**NUF2 component of NDC80 kinetochore complex (NUF2), Chlorocebus sabaeus**

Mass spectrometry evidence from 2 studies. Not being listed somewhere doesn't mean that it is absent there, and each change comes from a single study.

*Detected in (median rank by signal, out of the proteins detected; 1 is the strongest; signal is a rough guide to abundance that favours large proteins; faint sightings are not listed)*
- Vero E6 cells: no. 2000 of 6100 (1 study)
- Vero E6 cells (Chlorocebus sabaeus with Severe acute respiratory syndrome coronavirus 2): no. 2300 of 6100 (1 study)
- COS-7 cells: no. 3100 of 7900 (1 study)